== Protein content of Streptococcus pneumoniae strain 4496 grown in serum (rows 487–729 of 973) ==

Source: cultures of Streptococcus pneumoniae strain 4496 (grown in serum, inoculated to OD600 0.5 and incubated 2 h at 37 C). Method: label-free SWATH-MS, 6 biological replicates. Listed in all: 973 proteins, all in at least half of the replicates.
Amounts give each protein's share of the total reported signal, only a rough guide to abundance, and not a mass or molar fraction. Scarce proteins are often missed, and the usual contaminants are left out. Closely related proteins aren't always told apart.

487. PTS sugar transporter subunit IIA (WP_001844485.1) — 340 ppm
488. 5-(carboxyamino)imidazole ribonucleotide mutase (WP_000805599.1) — 340 ppm
489. 4-alpha-glucanotransferase (WP_000747287.1) — 340 ppm
490. threonine dehydratase (WP_000952972.1) — 340 ppm
491. cysteine desulfurase (WP_000638926.1) — 340 ppm
492. glycoside hydrolase family 1 protein (WP_000943510.1) — 340 ppm
493. aquaporin family protein (WP_000348122.1) — 340 ppm
494. 30S ribosomal protein S16 (WP_000268761.1) — 340 ppm
495. tRNA uridine(34) hydroxylase (trhO) — 340 ppm
496. 3-dehydroquinate synthase (WP_000702169.1) — 330 ppm
497. UDP-N-acetylmuramoyl-tripeptide--D-alanyl-D-alanine ligase (WP_127820828.1) — 330 ppm
498. hypothetical protein (WP_000083614.1) — 330 ppm
499. Cof-type HAD-IIB family hydrolase (WP_050102488.1) — 330 ppm
500. enoyl-CoA hydratase (WP_127820724.1) — 330 ppm
501. DegV family protein (WP_000219939.1) — 330 ppm
502. peptide chain release factor 1 (WP_001028801.1) — 330 ppm
503. nucleoside-triphosphate diphosphatase (WP_000182413.1) — 330 ppm
504. DJ-1 family protein (WP_000241397.1) — 330 ppm
505. arginine repressor (WP_001034415.1) — 320 ppm
506. Xanthine phosphoribosyltransferase (xpt) — 320 ppm
507. 1-acyl-sn-glycerol-3-phosphate acyltransferase (WP_000500207.1) — 320 ppm
508. ClbS/DfsB family four-helix bundle protein (WP_001261452.1) — 320 ppm
509. PTS galactitol transporter subunit IIC (WP_000338716.1) — 320 ppm
510. Tryptophan synthase beta chain (trpB) — 310 ppm
511. YbaB/EbfC family nucleoid-associated protein (WP_000981526.1) — 310 ppm
512. peptide ABC transporter substrate-binding protein (WP_075213512.1) — 310 ppm
513. type I 3-dehydroquinate dehydratase (WP_000767762.1) — 310 ppm
514. GMP reductase (guaC) — 310 ppm
515. Aspartyl/glutamyl-tRNA(Asn/Gln) amidotransferase subunit C (gatC) — 310 ppm
516. 4-hydroxy-tetrahydrodipicolinate synthase (WP_000121629.1) — 310 ppm
517. bifunctional methylenetetrahydrofolate dehydrogenase/methenyltetrahydrofolate cyclohydrolase (WP_001844786.1) — 310 ppm
518. GTP-sensing pleiotropic transcriptional regulator CodY (WP_000940733.1) — 310 ppm
519. NAD(P)H-dependent oxidoreductase (WP_000673680.1) — 310 ppm
520. phosphorylcholine transferase LicD (WP_001199652.1) — 310 ppm
521. oligoendopeptidase F (WP_000435579.1) — 310 ppm
522. signal peptidase I (WP_001083986.1) — 300 ppm
523. ATP-dependent RecD-like DNA helicase (WP_000454478.1) — 300 ppm
524. LytR family transcriptional regulator (WP_000091069.1) — 300 ppm
525. 16S rRNA (guanine(527)-N(7))-methyltransferase RsmG (WP_000802934.1) — 300 ppm
526. 6-phospho-beta-glucosidase (WP_000206473.1) — 300 ppm
527. competence/damage-inducible protein A (WP_000642707.1) — 290 ppm
528. F0F1 ATP synthase subunit epsilon (WP_000068050.1) — 290 ppm
529. PTS lactose transporter subunit IIBC (WP_000359338.1) — 290 ppm
530. glutathione-dependent disulfide-bond oxidoreductase (WP_001277403.1) — 290 ppm
531. DNA repair protein RecN (WP_000923572.1) — 290 ppm
532. alpha,alpha-phosphotrehalase (WP_000171203.1) — 290 ppm
533. phosphorylase (WP_000614999.1) — 290 ppm
534. helix-turn-helix domain-containing protein (WP_001844398.1) — 290 ppm
535. HAD family hydrolase (WP_127820824.1) — 280 ppm
536. glycerol dehydrogenase (WP_001217820.1) — 280 ppm
537. D-alanyl-D-alanine carboxypeptidase family protein (WP_000747778.1) — 280 ppm
538. ABC transporter ATP-binding protein (WP_127820835.1) — 280 ppm
539. peptide chain release factor 2 (WP_010963246.1) — 280 ppm
540. class I SAM-dependent methyltransferase (WP_001287230.1) — 280 ppm
541. aminoacyl-tRNA deacylase (WP_001085888.1) — 280 ppm
542. ribonuclease Z (WP_000354336.1) — 280 ppm
543. NCS2 family permease (WP_000359282.1) — 280 ppm
544. acetyl-CoA carboxylase carboxyl transferase subunit alpha (WP_001017398.1) — 280 ppm
545. PTS cellobiose transporter subunit IIB (WP_001029637.1) — 270 ppm
546. amino acid ABC transporter ATP-binding protein (WP_000140949.1) — 270 ppm
547. phosphate starvation-inducible protein PhoH (WP_000658181.1) — 270 ppm
548. glycosyltransferase (WP_000862350.1) — 270 ppm
549. tetratricopeptide repeat protein (WP_001836192.1) — 270 ppm
550. primosomal protein DnaI (WP_000446531.1) — 270 ppm
551. translation initiation factor IF-1 (WP_001029883.1) — 270 ppm
552. N-acetylmannosamine-6-phosphate 2-epimerase (WP_001135651.1) — 270 ppm
553. CHAP domain-containing protein (WP_000727012.1) — 270 ppm
554. DUF4097 domain-containing protein (WP_001233684.1) — 260 ppm
555. hypothetical protein (WP_000129718.1) — 260 ppm
556. serine/threonine protein phosphatase (WP_000133339.1) — 260 ppm
557. Penicillin-binding protein 2a activator MacP (macP) — 260 ppm
558. glycosyltransferase family 1 protein (WP_001053205.1) — 260 ppm
559. 5-(carboxyamino)imidazole ribonucleotide synthase (WP_000099047.1) — 260 ppm
560. amidophosphoribosyltransferase (WP_000220627.1) — 260 ppm
561. beta-galactosidase (WP_050104094.1) — 260 ppm
562. phosphoribosylaminoimidazolesuccinocarboxamide synthase (WP_001844574.1) — 250 ppm
563. D-alanyl-D-alanine carboxypeptidase (WP_000719158.1) — 250 ppm
564. DNA mismatch repair endonuclease MutL (WP_000018164.1) — 250 ppm
565. response regulator transcription factor (WP_000590640.1) — 250 ppm
566. ABC transporter ATP-binding protein (WP_000565531.1) — 250 ppm
567. TatD family deoxyribonuclease (WP_000575636.1) — 250 ppm
568. glutamate-5-semialdehyde dehydrogenase (WP_000254687.1) — 250 ppm
569. 4-hydroxy-tetrahydrodipicolinate reductase (dapB) — 250 ppm
570. DUF536 domain-containing protein (WP_000021242.1) — 250 ppm
571. ABC transporter permease (WP_000103697.1) — 240 ppm
572. mid-cell-anchored protein MapZ (WP_127820720.1) — 240 ppm
573. PolC-type DNA polymerase III (WP_000071428.1) — 240 ppm
574. replicative DNA helicase (WP_000852486.1) — 240 ppm
575. hydroxyethylthiazole kinase (WP_001844610.1) — 240 ppm
576. LacI family DNA-binding transcriptional regulator (WP_000212522.1) — 240 ppm
577. YebC/PmpR family DNA-binding transcriptional regulator (WP_000532876.1) — 240 ppm
578. 23S rRNA (uracil(1939)-C(5))-methyltransferase RlmD (WP_000914572.1) — 230 ppm
579. ATP-binding cassette domain-containing protein (WP_000022559.1) — 230 ppm
580. carbohydrate ABC transporter substrate-binding protein (WP_001036443.1) — 230 ppm
581. UvrABC system protein B (uvrB) — 230 ppm
582. glycogen synthase GlgA (WP_000697313.1) — 230 ppm
583. penicillin-binding protein 2 (WP_078136045.1) — 230 ppm
584. 5-methyltetrahydropteroyltriglutamate--homocysteine methyltransferase (metE) — 230 ppm
585. N-carbamoylputrescine amidase (WP_001246755.1) — 230 ppm
586. DUF1149 family protein (WP_001844991.1) — 230 ppm
587. transcription antiterminator (WP_000285699.1) — 230 ppm
588. bifunctional oligoribonuclease/PAP phosphatase NrnA (WP_000401777.1) — 230 ppm
589. class I SAM-dependent RNA methyltransferase (WP_000711388.1) — 220 ppm
590. DNA replication initiation control protein YabA (WP_000358228.1) — 220 ppm
591. Choline-phosphate cytidylyltransferase (licC) — 220 ppm
592. DUF2969 domain-containing protein (WP_000037113.1) — 220 ppm
593. zinc ABC transporter substrate-binding lipoprotein AdcA (WP_000724085.1) — 220 ppm
594. ABC transporter ATP-binding protein (WP_127820820.1) — 220 ppm
595. efflux RND transporter periplasmic adaptor subunit (WP_000728652.1) — 220 ppm
596. phosphopantothenoylcysteine decarboxylase (WP_001284128.1) — 220 ppm
597. tryptophan synthase subunit beta (WP_001028060.1) — 220 ppm
598. HIT family protein (WP_001278301.1) — 220 ppm
599. metal-sulfur cluster assembly factor (WP_000331928.1) — 220 ppm
600. proteinase (WP_061654268.1) — 220 ppm
601. DUF4231 domain-containing protein (WP_000186955.1) — 210 ppm
602. ABC transporter ATP-binding protein (WP_127820732.1) — 210 ppm
603. sugar transferase (WP_000922199.1) — 210 ppm
604. glutamate 5-kinase (WP_001844793.1) — 210 ppm
605. response regulator transcription factor (WP_000520642.1) — 210 ppm
606. 30S ribosome-binding factor RbfA (WP_001273601.1) — 210 ppm
607. nucleotide exchange factor GrpE (WP_000046031.1) — 210 ppm
608. YbbR-like domain-containing protein (WP_000742290.1) — 210 ppm
609. NADPH-dependent oxidoreductase (WP_000140849.1) — 210 ppm
610. choline-binding protein A (WP_000753882.1) — 210 ppm
611. Cof-type HAD-IIB family hydrolase (WP_000593565.1) — 210 ppm
612. SUF system NifU family Fe-S cluster assembly protein (WP_001218482.1) — 210 ppm
613. polyisoprenyl-teichoic acid--peptidoglycan teichoic acid transferase Psr (WP_000032358.1) — 200 ppm
614. Beta-ketoacyl-[acyl-carrier-protein] synthase III (fabH) — 200 ppm
615. dihydrofolate reductase (WP_000162483.1) — 200 ppm
616. PTS sugar transporter subunit IIB (WP_001151646.1) — 200 ppm
617. gamma-glutamyl-gamma-aminobutyrate hydrolase family protein (WP_000124772.1) — 200 ppm
618. ribonuclease R (WP_000654877.1) — 200 ppm
619. U32 family peptidase (WP_000411850.1) — 200 ppm
620. amino acid ABC transporter permease (WP_127820817.1) — 200 ppm
621. glycosyl hydrolase family 25 (WP_001846607.1) — 200 ppm
622. DNA/RNA non-specific endonuclease (WP_001036790.1) — 200 ppm
623. N-acetyldiaminopimelate deacetylase (SPT_2105) — 200 ppm
624. hypothetical protein (WP_001824648.1) — 200 ppm
625. LPXTG cell wall anchor domain-containing protein (WP_000054799.1) — 200 ppm
626. multidrug efflux ABC transporter subunit PatA (WP_050090360.1) — 190 ppm
627. NAD(P)H-dependent oxidoreductase (WP_000915945.1) — 190 ppm
628. PTS mannose/fructose/sorbose/N-acetylgalactosamine transporter subunit IIC (WP_000616999.1) — 190 ppm
629. DUF1002 domain-containing protein (WP_001227756.1) — 190 ppm
630. thymidylate synthase (WP_000158639.1) — 190 ppm
631. AAA family ATPase (WP_000747916.1) — 190 ppm
632. rRNA maturation RNase YbeY (WP_000275156.1) — 190 ppm
633. DUF4299 family protein (WP_127820695.1) — 190 ppm
634. iron-containing alcohol dehydrogenase (WP_000190409.1) — 190 ppm
635. NAD(P)/FAD-dependent oxidoreductase (WP_127820748.1) — 190 ppm
636. hypothetical protein (WP_000665621.1) — 190 ppm
637. response regulator transcription factor (WP_050975290.1) — 180 ppm
638. ribosome maturation factor RimM (WP_127820751.1) — 180 ppm
639. alkaline shock response membrane anchor protein AmaP (WP_000030213.1) — 180 ppm
640. DNA recombination protein RmuC (WP_078065406.1) — 180 ppm
641. penicillin-binding protein (WP_050102602.1) — 180 ppm
642. amino acid ABC transporter ATP-binding protein (WP_000891765.1) — 180 ppm
643. pyruvate formate lyase-activating protein (WP_001288288.1) — 180 ppm
644. metallophosphoesterase (WP_001118962.1) — 180 ppm
645. tRNA preQ1(34) S-adenosylmethionine ribosyltransferase-isomerase QueA (WP_001844504.1) — 180 ppm
646. nicotinate-nucleotide adenylyltransferase (WP_000151302.1) — 180 ppm
647. dihydroorotase (WP_033705552.1) — 180 ppm
648. TlpA family protein disulfide reductase (WP_000757374.1) — 180 ppm
649. Ribosomal RNA small subunit methyltransferase H (rsmH) — 180 ppm
650. fibronectin-binding protein PavA (WP_127820766.1) — 180 ppm
651. galactose mutarotase (WP_000649425.1) — 180 ppm
652. hydrolase (WP_000670830.1) — 170 ppm
653. 23S rRNA (guanosine(2251)-2'-O)-methyltransferase RlmB (WP_000855753.1) — 170 ppm
654. response regulator transcription factor (WP_000278864.1) — 170 ppm
655. DNA topoisomerase IV subunit A (WP_001821666.1) — 170 ppm
656. TIGR01440 family protein (WP_000206319.1) — 170 ppm
657. ROK family protein (WP_000241197.1) — 170 ppm
658. transcriptional repressor NrdR (WP_001203672.1) — 170 ppm
659. glycosyl hydrolase 25 family protein (WP_001231222.1) — 170 ppm
660. KH domain-containing protein (WP_000379621.1) — 170 ppm
661. DeoR/GlpR transcriptional regulator (WP_000920643.1) — 170 ppm
662. ABC transporter ATP-binding protein (WP_000062219.1) — 170 ppm
663. zinc-binding lipoprotein AdcAII (WP_000744533.1) — 170 ppm
664. S8 family peptidase (WP_000529016.1) — 170 ppm
665. Cof-type HAD-IIB family hydrolase (WP_000972923.1) — 170 ppm
666. ABC transporter ATP-binding protein (WP_001002573.1) — 160 ppm
667. Trk system potassium transporter TrkA (WP_000691685.1) — 160 ppm
668. energy-coupling factor transporter ATPase (WP_000835715.1) — 160 ppm
669. helicase BlpT (WP_127820733.1) — 160 ppm
670. DUF896 family protein (WP_000371286.1) — 160 ppm
671. histidine phosphatase family protein (WP_000780813.1) — 160 ppm
672. redox-sensing transcriptional repressor Rex (WP_000653403.1) — 160 ppm
673. ribosome silencing factor (WP_001003001.1) — 160 ppm
674. D-alanyl-lipoteichoic acid biosynthesis protein DltD (WP_000919870.1) — 160 ppm
675. DNA polymerase III subunit alpha (WP_001844821.1) — 160 ppm
676. D-alanine--poly(phosphoribitol) ligase subunit 1 (WP_127820878.1) — 160 ppm
677. UDP-N-acetylglucosamine--N-acetylmuramyl-(pentapeptide) pyrophosphoryl-undecaprenol N-acetylglucosamine transferase (murG) — 150 ppm
678. PTS lactose/cellobiose transporter subunit IIA (WP_001078331.1) — 150 ppm
679. replication-associated recombination protein A (WP_127820839.1) — 150 ppm
680. adaptor protein MecA (WP_000782676.1) — 150 ppm
681. DUF948 domain-containing protein (WP_000895040.1) — 150 ppm
682. Sensor histidine protein kinase/phosphatase WalK (walK) — 150 ppm
683. Thymidylate kinase (tmk) — 150 ppm
684. LacI family transcriptional regulator (WP_127820869.1) — 150 ppm
685. Asp23/Gls24 family envelope stress response protein (WP_000216436.1) — 150 ppm
686. chorismate mutase (WP_000362438.1) — 150 ppm
687. helicase-exonuclease AddAB subunit AddA (WP_127820787.1) — 150 ppm
688. restriction endonuclease subunit S (WP_127820731.1) — 150 ppm
689. Lipid II isoglutaminyl synthase (glutamine-hydrolyzing) subunit GatD (gatD) — 150 ppm
690. aminodeoxychorismate synthase component I (WP_000554844.1) — 150 ppm
691. nucleoid-associated protein (WP_001845047.1) — 150 ppm
692. HAD family hydrolase (WP_001172827.1) — 150 ppm
693. MarR family transcriptional regulator (WP_000386347.1) — 150 ppm
694. single-stranded DNA-binding protein (WP_000609607.1) — 150 ppm
695. tRNA (guanine-N(1)-)-methyltransferase (trmD) — 140 ppm
696. GntR family transcriptional regulator (WP_000119153.1) — 140 ppm
697. CBS domain-containing protein (WP_000560725.1) — 140 ppm
698. phosphatidylglycerophosphatase A (WP_000872894.1) — 140 ppm
699. bifunctional 3,4-dihydroxy-2-butanone-4-phosphate synthase/GTP cyclohydrolase II (WP_000456639.1) — 140 ppm
700. primosomal protein N' (WP_001152082.1) — 140 ppm
701. Asp23/Gls24 family envelope stress response protein (WP_000510591.1) — 140 ppm
702. SDR family oxidoreductase (WP_001142141.1) — 140 ppm
703. penicillin-binding protein (WP_001180975.1) — 140 ppm
704. DEAD/DEAH box helicase (WP_000850587.1) — 140 ppm
705. DUF4300 family protein (WP_000749599.1) — 140 ppm
706. thioredoxin (WP_127820849.1) — 140 ppm
707. DUF2130 domain-containing protein (WP_001002635.1) — 140 ppm
708. heavy metal translocating P-type ATPase (WP_000008803.1) — 140 ppm
709. peptidylprolyl isomerase (WP_000731922.1) — 130 ppm
710. Pyrimidine 5'-nucleotidase PynA (pynA) — 130 ppm
711. HAMP domain-containing histidine kinase (WP_000769768.1) — 130 ppm
712. LysR family transcriptional regulator (WP_001025704.1) — 130 ppm
713. HD domain-containing protein (WP_001003469.1) — 130 ppm
714. ABC transporter ATP-binding protein (WP_000677520.1) — 130 ppm
715. beta-N-acetylhexosaminidase (WP_000251415.1) — 130 ppm
716. LPXTG cell wall anchor domain-containing protein (WP_000472986.1) — 130 ppm
717. MerR family transcriptional regulator (WP_000659547.1) — 130 ppm
718. DEAD/DEAH box helicase (WP_001096248.1) — 130 ppm
719. 50S ribosomal protein L36 (WP_001808836.1) — 130 ppm
720. metallophosphoesterase (WP_001844543.1) — 130 ppm
721. Cof-type HAD-IIB family hydrolase (WP_000153045.1) — 130 ppm
722. DEAD/DEAH box helicase (WP_001847822.1) — 130 ppm
723. phosphate ABC transporter substrate-binding protein PstS (WP_000746338.1) — 130 ppm
724. Holliday junction branch migration DNA helicase RuvB (WP_001809468.1) — 130 ppm
725. aminoacyl-tRNA hydrolase (WP_000163932.1) — 130 ppm
726. ribosome maturation factor RimP (WP_001808916.1) — 130 ppm
727. phosphopantothenate--cysteine ligase (WP_000699488.1) — 130 ppm
728. acetylxylan esterase (WP_127820833.1) — 120 ppm
729. dihydropteroate synthase (WP_078368573.1) — 120 ppm